Saccharomyces cerevisiae NST1 Stress response protein NST1 [P53935]

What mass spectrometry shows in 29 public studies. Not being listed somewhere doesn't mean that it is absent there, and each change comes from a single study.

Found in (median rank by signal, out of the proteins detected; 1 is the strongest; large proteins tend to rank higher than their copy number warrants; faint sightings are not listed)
• cultured cells — no. 2100 of 3800 (24 studies, middle half 1800 to 2500)

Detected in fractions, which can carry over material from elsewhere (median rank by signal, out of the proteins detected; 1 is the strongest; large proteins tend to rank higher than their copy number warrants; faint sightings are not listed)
• cultured cells, chromatin — no. 670 of 4600 (1 study)
• cultured cells, crude membranes — no. 800 of 3500 (1 study)
• cultured cells, nucleus — no. 980 of 3400 (1 study)

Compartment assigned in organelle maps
• cytosol — yeast cells

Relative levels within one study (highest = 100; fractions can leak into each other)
• fractions of cultured cells: 78,000 g pellet 100, 1,000 g pellet 67, 3,000 g pellet 62, 24,000 g pellet 45, down to 12,000 g pellet 33

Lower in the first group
• wild-type Saccharomyces cerevisiae cells grown in SCD medium; tunicamycin (4 h) vs untreated: 4.1× (n=4)
• Saccharomyces cerevisiae chemostat cultures at dilution rate 0.2 per hour; nitrogen limitation (C/N 50) vs carbon limitation: 1.4× (n=2)
• Saccharomyces cerevisiae cells; 42 °C for 60 min vs 25 °C, Hsf1-depleted Msn2/4-deleted cells: quantified only in Mutant soluble 25C (n=3)
• Saccharomyces cerevisiae cells; Hsf1 depletion with Msn2/Msn4 deletion vs wild type, at 42 °C for 60 min: quantified only in WT soluble 42C (n=3)
• clarified lysate of Saccharomyces cerevisiae BY4742 cells from log-phase culture; desiccated and rehydrated soluble fraction vs total lysate: 2.4× (n=3)

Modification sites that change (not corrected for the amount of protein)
• S266 phosphorylation (P53935): Saccharomyces cerevisiae cells grown in SD medium; 8 days of starvation vs exponential growth, both untreated: 2.1× lower (n=3)
• S345 phosphorylation (P53935): Saccharomyces cerevisiae cells grown in SD medium; 8 days of starvation vs exponential growth, both untreated: quantified only in day 8 untreated (n=3)
• S960 phosphorylation (P53935): Saccharomyces cerevisiae wild-type cells grown in synthetic dextrose complete medium; nitrogen starvation vs exponential growth, wild type: 2.1× lower (n=6)
• T1063 phosphorylation (P53935): Saccharomyces cerevisiae cells grown in SD medium; heat shock vs exponential growth, both untreated: quantified only in exponential untreated (n=3)
• T1063 phosphorylation (P53935): Saccharomyces cerevisiae wild-type cells grown in synthetic dextrose complete medium; nitrogen starvation vs exponential growth, wild type: 8.2× lower (n=6)
• T340 phosphorylation (P53935): Saccharomyces cerevisiae cells grown in synthetic dextrose complete medium; rapamycin for 1 h vs untreated, in npr1 deletion cells: 1.6× higher (n=3)